Title: murC UDP-N-acetylmuramate--L-alanine ligase, Rhizobium favelukesii

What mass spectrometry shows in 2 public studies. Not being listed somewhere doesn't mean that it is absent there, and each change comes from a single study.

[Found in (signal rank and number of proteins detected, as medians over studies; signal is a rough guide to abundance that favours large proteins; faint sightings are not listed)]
- cultured cells | #470 of 3300 (1 study)

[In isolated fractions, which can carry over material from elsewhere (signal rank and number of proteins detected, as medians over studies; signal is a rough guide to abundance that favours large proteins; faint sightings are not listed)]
- cultured cells, cytosol | #410 of 1800 (1 study)
- cultured cells, membranes | #530 of 2800 (1 study)